**Homo sapiens HNRNPH3 Heterogeneous nuclear ribonucleoprotein H3 (entries 1 to 283 of 1132)**

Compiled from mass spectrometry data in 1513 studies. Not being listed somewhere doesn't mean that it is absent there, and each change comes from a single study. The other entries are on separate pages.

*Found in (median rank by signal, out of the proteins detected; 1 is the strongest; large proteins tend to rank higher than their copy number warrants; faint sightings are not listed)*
- cortical plate [rank 19 of 2600 (1 study)]
- OV231 cells [rank 51 of 7200 (1 study)]
- PEO1 cells [rank 57 of 6300 (1 study)]
- ventricular zone [rank 42 of 2600 (1 study)]
- blastocyst [rank 98 of 5800 (1 study)]
- medulloblastoma tumor [rank 130 of 8300 (1 study)]
- medulloblastoma [rank 140 of 7700 (2 studies, 120 to 170)]
- skeletal muscle organoids [rank 53 of 920 (1 study)]
- IMR-32 cells [rank 110 of 3200 (1 study)]
- stem cell-derived islets [rank 130 of 4700 (1 study)]
- OVCAR-3 cells [rank 170 of 7300 (3 studies, 87 to 400)]
- NBL-S cells [rank 130 of 3900 (1 study)]
- neural retina [rank 60 of 810 (1 study)]
- diffuse intrinsic pontine glioma cells [rank 110 of 2600 (1 study)]
- OV81.2 cells [rank 190 of 7200 (1 study)]
- brain organoids (Homo sapiens with Oropouche virus) [rank 170 of 5200 (1 study)]
- kidney organoids [rank 150 of 3800 (2 studies, 120 to 190)]
- iPSC-derived neural cells [rank 220 of 8300 (1 study)]
- iPSC-derived skeletal muscle cells [rank 85 of 1200 (1 study)]
- pluripotent stem cell-derived neurons [rank 160 of 4100 (1 study)]
- NLF cells [rank 160 of 3600 (1 study)]
- iPSC-derived podocytes [rank 150 of 3400 (1 study)]
- iPSC-derived cardiac cells [rank 220 of 6800 (1 study)]
- HMy2.C1R cells [rank 250 of 7700 (1 study)]
- neural progenitor cells [rank 220 of 5700 (5 studies, 190 to 500)]
- HEK293 Flp-In cells [rank 270 of 8400 (1 study)]
- mammary xenograft tumor (Homo sapiens with Mus musculus) [rank 270 of 8100 (1 study)]
- neurons [rank 240 of 5800 (1 study)]
- BE(2)-C cells [rank 230 of 5400 (2 studies, 150 to 320)]
- dentate gyrus [rank 220 of 4900 (1 study)]
- T-ALL cells [rank 150 of 2100 (1 study)]
- teratoma [rank 190 of 3400 (1 study)]
- jejunal enteroids [rank 270 of 6700 (1 study)]
- iPSC-derived neurons [rank 270 of 6800 (6 studies, 200 to 1200)]
- telencephalic organoids [rank 260 of 5900 (1 study)]
- double-positive cells [rank 250 of 5800 (1 study)]
- 1411H cells [rank 150 of 2100 (1 study)]
- frontal lobe [rank 180 of 3000 (1 study)]
- TIG-3 cells [rank 280 of 6700 (1 study)]
- SET-2 cells [rank 260 of 5900 (1 study)]
- LGG275 astrocytoma cells [rank 250 of 5300 (1 study)]
- neural stem cell spheroids [rank 180 of 2600 (1 study)]
- BLM cells [rank 310 of 7700 (1 study)]
- iPSC-derived dopaminergic neurons [rank 330 of 8800 (1 study)]
- pancreatic neuroendocrine neoplasm [rank 300 of 7000 (1 study)]
- brainstem organoids [rank 200 of 3000 (1 study)]
- HD-MB03 cells [rank 240 of 4300 (2 studies, 220 to 250)]
- mobilized peripheral blood CD34+ cells [rank 330 of 8300 (1 study)]
- B-ALL cells [rank 160 of 1800 (1 study)]
- SH-SY5Y cells [rank 310 of 7100 (16 studies, middle half 230 to 540)]
- NCI-H660 cells [rank 370 of 9500 (1 study)]
- Flp-In 293 cells [rank 340 of 7700 (1 study)]
- PeTa cells [rank 230 of 3700 (1 study)]
- BeWo b30 cells [rank 250 of 4000 (1 study)]
- CD4+ CAR-T cells [rank 280 of 5100 (1 study)]
- differentiated SH-SY5Y cells [rank 140 of 1300 (1 study)]
- LUHMES cells [rank 270 of 4700 (2 studies, 190 to 350)]
- ChiPS4 cells [rank 250 of 3900 (1 study)]
- iPSC-derived midbrain progenitor cells [rank 330 of 6700 (1 study)]
- leukemic stem/progenitor cells [rank 360 of 7800 (1 study)]
- KBM-7 cells [rank 350 of 7500 (1 study)]
- striatum [rank 120 of 840 (1 study)]
- jejunal mucosa [rank 330 of 6400 (1 study)]
- iPSC-derived neuronal cells [rank 360 of 7600 (1 study)]
- Flp-In T-REx 293 cells [rank 380 of 8300 (1 study)]
- peripheral blood AML blasts [rank 310 of 5500 (1 study)]
- D283 Med cells [rank 410 of 9600 (1 study)]
- cortical neurons [rank 200 of 2200 (1 study)]
- cerebral organoids [rank 310 of 5400 (9 studies, middle half 180 to 360)]
- Expi293F cells [rank 250 of 3400 (1 study)]
- skin tumor [rank 350 of 6500 (1 study)]
- RH36 cells [rank 290 of 4300 (1 study)]
- AML blasts [rank 340 of 5800 (2 studies, 160 to 520)]
- ERα-CALUX cells [rank 300 of 4700 (1 study)]
- liver sinusoidal endothelial cells [rank 370 of 6800 (1 study)]
- iPSC-derived endothelial cells [rank 370 of 6700 (1 study)]
- EBC-1 cells [rank 320 of 5000 (2 studies, 160 to 470)]
- trophectoderm-like cells [rank 420 of 8600 (1 study)]
- NT2 cells [rank 350 of 6100 (2 studies)]
- HGEK-16 gingival keratinocytes (Homo sapiens with Aggregatibacter aphrophilus with Aggregatibacter actinomycetemcomitans) [rank 260 of 3300 (1 study)]
- hCMEC/D3 cells [rank 340 of 5500 (2 studies, 270 to 410)]
- proximal tubular epithelial cells [rank 360 of 6400 (1 study)]
- induced pluripotent stem cells [rank 380 of 7000 (20 studies, middle half 300 to 810)]
- cerebellar cortex [rank 130 of 790 (1 study)]
- HPB-ALL cells [rank 260 of 3200 (1 study)]
- LPS141 cells [rank 380 of 6600 (1 study)]
- HAP1 cells [rank 390 of 7000 (12 studies, middle half 360 to 530)]
- H460 cells [rank 320 of 4800 (2 studies, 240 to 410)]
- HMC3 cells [rank 420 of 8100 (2 studies, 270 to 580)]
- iPSC-derived cardiomyocyte differentiation culture [rank 310 of 4400 (1 study)]
- MOLT-4 cells [rank 350 of 5600 (2 studies, 320 to 390)]
- hESC-derived organoids [rank 400 of 7200 (1 study)]
- NB1 cells [rank 440 of 8300 (2 studies, 420 to 450)]
- IMR-90 cells [rank 420 of 7500 (1 study)]
- SK-MEL-2 cells [rank 390 of 6600 (1 study)]
- HGEK-16 gingival keratinocytes (Homo sapiens with Aggregatibacter aphrophilus) [rank 280 of 3300 (1 study)]
- H441 cells [rank 420 of 7600 (3 studies, 150 to 800)]
- WaGa cells (Homo sapiens with Merkel cell polyomavirus) [rank 310 of 4200 (1 study)]
- medial ganglionic eminence [rank 140 of 760 (1 study)]
- T-REx-293 cells [rank 420 of 7100 (2 studies, 290 to 550)]
- bone marrow leukemic blasts [rank 230 of 2200 (1 study)]
- acute myeloid leukemia cells [rank 330 of 4300 (1 study)]
- jejunal enterocytes [rank 400 of 6200 (1 study)]
- ACH-3P cells [rank 260 of 2600 (1 study)]
- LP-1 cells [rank 460 of 8100 (1 study)]
- NB4 cells [rank 360 of 4900 (2 studies, 300 to 420)]
- cerebellar white matter [rank 150 of 890 (1 study)]
- MD55A3 cells [rank 450 of 7700 (1 study)]
- SK-N-SH cells [rank 300 of 3300 (1 study)]
- LOUCY cells [rank 320 of 3600 (1 study)]
- A431 cells [rank 420 of 6200 (4 studies, 200 to 730)]
- SK-N-BE(2) cells (Homo sapiens with Human alphaherpesvirus 3) [rank 400 of 5600 (1 study)]
- SW620 cells [rank 380 of 5000 (6 studies, 240 to 1200)]
- Hs 578T cells [rank 400 of 5600 (2 studies, 290 to 510)]
- CuFi-5 cells [rank 320 of 3700 (1 study)]
- HEL92.1.7 cells [rank 410 of 5800 (1 study)]
- lateral ganglionic eminence [rank 150 of 770 (1 study)]
- WPMY-1 cells [rank 300 of 3100 (1 study)]
- Ewing sarcoma cells [rank 470 of 7300 (1 study)]
- MDA-MB-435 cells [rank 250 of 2000 (1 study)]
- Merkel cell carcinoma xenograft tumor (Homo sapiens with Mus musculus) [rank 570 of 11000 (1 study)]
- H4 cells [rank 390 of 5100 (1 study)]
- 143B cells [rank 370 of 4500 (1 study)]
- OECM-1 cells [rank 450 of 6700 (1 study)]
- peripheral blood leukemia cells [rank 420 of 5600 (3 studies, 280 to 460)]
- HSMM-C3 cells [rank 360 of 4100 (1 study)]
- CCRF-CEM cells [rank 340 of 3600 (1 study)]
- HGEK-16 gingival keratinocytes (Homo sapiens with Aggregatibacter actinomycetemcomitans) [rank 330 of 3300 (1 study)]
- subplate [rank 160 of 830 (1 study)]
- A549 cells (Homo sapiens with Influenza A virus) [rank 480 of 7100 (4 studies, 220 to 630)]
- spleen [rank 330 of 3200 (1 study)]
- rectal cancer [rank 360 of 4000 (1 study)]
- C-28/I2 cells [rank 360 of 3800 (1 study)]
- Huh7 cells [rank 470 of 6500 (14 studies, middle half 390 to 520)]
- H1688 cells [rank 270 of 2200 (1 study)]
- embryo [rank 200 of 1200 (1 study)]
- high-grade glioma [rank 340 of 3500 (2 studies, 230 to 460)]
- SK-N-BE(2)-C cells [rank 400 of 4700 (1 study)]
- cultured cancer cells [rank 540 of 8300 (1 study)]
- K562 cells [rank 450 of 5900 (24 studies, middle half 310 to 760)]
- SK-N-SH cells (Homo sapiens with Japanese encephalitis virus) [rank 330 of 3200 (1 study)]
- 1BR3-hTERT cells [rank 510 of 7400 (1 study)]
- differentiated neurons [rank 340 of 3200 (1 study)]
- LM3 cells [rank 430 of 5300 (1 study)]
- gastric cancer cell lines [rank 510 of 7500 (1 study)]
- cardiac organoids [rank 430 of 5200 (2 studies, 400 to 460)]
- SW1463 cells [rank 560 of 8600 (1 study)]
- Ramos cells [rank 400 of 4500 (5 studies, 260 to 1700)]
- Calu-3 cells [rank 520 of 7400 (2 studies, 410 to 630)]
- SK-MEL-147 cells [rank 540 of 8000 (1 study)]
- OPM-2 cells [rank 540 of 8100 (1 study)]
- HGEK-16 gingival keratinocytes [rank 340 of 3100 (1 study)]
- SEM cells [rank 550 of 8100 (1 study)]
- MAST109 cells [rank 570 of 8700 (1 study)]
- KG-1a cells [rank 480 of 6000 (1 study)]
- Burkitt lymphoma tumor [rank 430 of 4900 (1 study)]
- LM2 cells [rank 530 of 7400 (1 study)]
- iPSC-derived neural stem cells (Homo sapiens with Zika virus) [rank 240 of 1500 (1 study)]
- patient-derived glioblastoma cells [rank 400 of 4100 (1 study)]
- A375R cells [rank 470 of 5600 (1 study)]
- Hep3B2.1-7 cells [rank 510 of 6600 (1 study)]
- H9 embryonic stem cells [rank 420 of 4600 (1 study)]
- SW480 cells [rank 500 of 6500 (9 studies, middle half 380 to 680)]
- HFF-1 cells (Homo sapiens with Human betaherpesvirus 5) [rank 450 of 5100 (1 study)]
- DKFZ-BT66 cells [rank 480 of 5700 (1 study)]
- MEG-01 cells [rank 540 of 7300 (2 studies, 500 to 580)]
- induced neurons [rank 480 of 5900 (5 studies, 160 to 1300)]
- embryoid bodies [rank 540 of 7200 (1 study)]
- N/TERT-1 keratinocytes [rank 520 of 6900 (1 study)]
- OMM2.3 cells [rank 360 of 3300 (1 study)]
- hTERT RPE-1 cells [rank 540 of 7100 (3 studies, 390 to 1400)]
- WM-266-4 cells [rank 320 of 2500 (1 study)]
- prostate cancer cells [rank 430 of 4500 (4 studies, 260 to 760)]
- HMEC-1 cells [rank 370 of 3300 (1 study)]
- Huh-7 Lunet cells [rank 330 of 2700 (1 study)]
- SKOV3-IP1 cells [rank 510 of 6300 (1 study)]
- iPSC-derived neural stem cells (Homo sapiens with Dengue virus) [rank 250 of 1500 (1 study)]
- articular chondrocytes [rank 550 of 7200 (1 study)]
- SK-N-SH cells (Homo sapiens with West Nile virus) [rank 360 of 3200 (1 study)]
- cancer cell lines [rank 540 of 6900 (2 studies, 450 to 620)]
- ALL-SIL cells [rank 370 of 3300 (1 study)]
- Jurkat cells [rank 460 of 5000 (18 studies, middle half 360 to 990)]
- Huh7 cells (Homo sapiens with Dengue virus) [rank 280 of 1800 (1 study)]
- CHME3 cells [rank 400 of 3800 (1 study)]
- embryonic stem cells [rank 550 of 7100 (6 studies, 140 to 810)]
- iPSC-derived neural stem cells [rank 250 of 1500 (1 study)]
- ARPE-19 cells [rank 530 of 6600 (2 studies, 190 to 870)]
- neural stem cells [rank 600 of 8400 (2 studies, 330 to 870)]
- vertebra bone marrow [rank 490 of 5400 (1 study)]
- Purkinje cells [rank 380 of 3400 (1 study)]
- A2780 cells [rank 520 of 6100 (4 studies, 370 to 630)]
- GP2d cells [rank 520 of 6200 (1 study)]
- iPSC-derived astrocytes [rank 550 of 6800 (3 studies, 520 to 560)]
- NALM-6 cells [rank 600 of 8100 (1 study)]
- colon cancer cells [rank 520 of 6100 (1 study)]
- ABC-1 cells [rank 390 of 3300 (1 study)]
- dorsal subventricular zone [rank 190 of 770 (1 study)]
- stem cell-derived cerebral organoids [rank 500 of 5600 (1 study)]
- SK-N-BE(2) cells [rank 550 of 6600 (2 studies, 320 to 770)]
- KCNR cells [rank 630 of 8700 (1 study)]
- HEK293T cells [rank 490 of 5200 (47 studies, middle half 400 to 780)]
- PSN1 cells [rank 640 of 8900 (1 study)]
- olfactory neuroepithelial cells [rank 370 of 2900 (1 study)]
- KARPAS-45 cells [rank 400 of 3400 (1 study)]
- P12-ICHIKAWA cells [rank 400 of 3300 (1 study)]
- SK-MEL-239 cells [rank 470 of 4700 (1 study)]
- naive T cells [rank 500 of 5400 (1 study)]
- endometrium [rank 430 of 4000 (1 study)]
- HCC38 cells [rank 210 of 960 (1 study)]
- PC-3 and PC-3M cells [rank 350 of 2600 (1 study)]
- chronic lymphocytic leukemia cells [rank 430 of 3800 (3 studies, 420 to 680)]
- JHOC-5 cells [rank 570 of 6900 (2 studies, 240 to 910)]
- MFM223 and MDA-MB-231 cells [rank 580 of 6900 (1 study)]
- MM6 cells [rank 540 of 5900 (1 study)]
- HEL cells [rank 520 of 5500 (1 study)]
- MIA PaCa-2 cells [rank 500 of 5100 (13 studies, middle half 390 to 680)]
- Mast97 cells [rank 650 of 8700 (1 study)]
- MOLM-13 cells [rank 490 of 4800 (4 studies, 290 to 840)]
- KYSE-270 cells [rank 640 of 8300 (1 study)]
- HEK293T cells (Homo sapiens with Severe acute respiratory syndrome coronavirus 2) [rank 510 of 5200 (1 study)]
- imBMEP-A cells [rank 420 of 3500 (1 study)]
- RERF-LC-KJ cells [rank 400 of 3300 (1 study)]
- cartilage chondrocytes [rank 390 of 3100 (1 study)]
- DKFZ-BT40 cells [rank 530 of 5600 (1 study)]
- PNT1A cells [rank 520 of 5300 (1 study)]
- A549 cells (Homo sapiens with Human adenovirus C serotype 5) [rank 530 of 5600 (1 study)]
- Calu-3 cells (Homo sapiens with Severe acute respiratory syndrome coronavirus 2) [rank 610 of 7400 (4 studies, 450 to 1400)]
- SUM159PT cells [rank 530 of 5600 (6 studies, 170 to 990)]
- neuroepithelial stem cells [rank 410 of 3200 (1 study)]
- iPSC-derived cardiomyocytes [rank 490 of 4600 (8 studies, middle half 320 to 700)]
- A375 cells [rank 550 of 5800 (15 studies, middle half 500 to 1100)]
- SCC13 cells [rank 480 of 4400 (1 study)]
- 22Rv1 cells [rank 510 of 5000 (8 studies, middle half 300 to 590)]
- iPSC-derived myoblasts [rank 550 of 5700 (1 study)]
- ML-2 cells [rank 550 of 5800 (1 study)]
- UT-7 cells [rank 550 of 5900 (1 study)]
- Huh7 cells (Homo sapiens with Zika virus) [rank 310 of 1800 (1 study)]
- nasal epithelium ALI culture [rank 480 of 4300 (1 study)]
- PEER cells [rank 420 of 3400 (1 study)]
- astrocytes (Homo sapiens with Human immunodeficiency virus 1 with Severe acute respiratory syndrome coronavirus 2) [rank 540 of 5600 (1 study)]
- SeAx cells [rank 430 of 3500 (1 study)]
- C1R cells [rank 340 of 2200 (1 study)]
- memory T cells [rank 540 of 5500 (1 study)]
- HEK293 cells [rank 530 of 5300 (52 studies, middle half 370 to 670)]
- CHLA-266 cells [rank 380 of 2700 (1 study)]
- pancreatic cancer cells [rank 580 of 6300 (3 studies, 470 to 720)]
- HT-1080 cells [rank 520 of 5000 (5 studies, 270 to 1200)]
- hematopoietic stem cells [rank 430 of 3500 (1 study)]
- JeKo-1 cells [rank 550 of 5500 (1 study)]
- SK-OV-3 cells [rank 430 of 3400 (6 studies, 290 to 740)]
- PC-3 cells [rank 560 of 5800 (10 studies, middle half 420 to 880)]
- U-87 MG cells [rank 640 of 7400 (3 studies, 400 to 780)]
- Caco-2 cells (Homo sapiens with Severe acute respiratory syndrome coronavirus 2) [rank 530 of 5100 (4 studies, 470 to 640)]
- SCC-25 cells [rank 420 of 3300 (1 study)]
- SU.86.86 cells [rank 660 of 7900 (1 study)]
- DU145 cells [rank 590 of 6200 (2 studies, 580 to 590)]
- CD4+ T cells [rank 540 of 5200 (4 studies, 100 to 700)]
- Kasumi-1 cells [rank 500 of 4500 (3 studies, 310 to 1800)]
- AMO-1 cells [rank 470 of 3900 (2 studies, 430 to 510)]
- LS180 cells [rank 780 of 11000 (1 study)]
- NIH:OVCAR-3 cells [rank 530 of 4900 (1 study)]
- breast cell lines [rank 360 of 2300 (1 study)]
- SUP-T1 cells [rank 390 of 2700 (2 studies, 390 to 400)]
- 293T cells (Homo sapiens with Severe acute respiratory syndrome coronavirus 2) [rank 660 of 7600 (1 study)]
- NCI-H1975 cells [rank 560 of 5500 (2 studies, 420 to 700)]
- SK-BR-3 cells [rank 570 of 5600 (3 studies, 500 to 1200)]
- MDA-MB-468 cells [rank 570 of 5600 (5 studies, 400 to 920)]
- TEX cells [rank 620 of 6800 (1 study)]
- HepG2 cells [rank 590 of 6000 (20 studies, middle half 520 to 710)]
- AC16 cells [rank 620 of 6500 (2 studies, 390 to 840)]
- nasal epithelium ALI culture (Homo sapiens with Severe acute respiratory syndrome coronavirus 2) [rank 510 of 4300 (1 study)]
- U2OS cells [rank 540 of 4800 (20 studies, middle half 320 to 650)]
- Mono-Mac-6 cells [rank 600 of 6000 (1 study)]
- vertebra [rank 580 of 5700 (1 study)]
- tumor [rank 610 of 6200 (1 study)]
- NCI-H2030 cells [rank 580 of 5600 (2 studies, 560 to 610)]
- SQ20B cells [rank 440 of 3200 (1 study)]
- MDA-MB-231 cells [rank 500 of 4100 (40 studies, middle half 410 to 790)]
- SNU-387 cells [rank 620 of 6300 (2 studies, 560 to 680)]
- fibroblasts [rank 590 of 5700 (6 studies, 230 to 1900)]
- retinal pigment epithelium [rank 660 of 7100 (1 study)]
- HSC-6 cells [rank 450 of 3200 (1 study)]
- RD cells [rank 690 of 7700 (2 studies, 610 to 780)]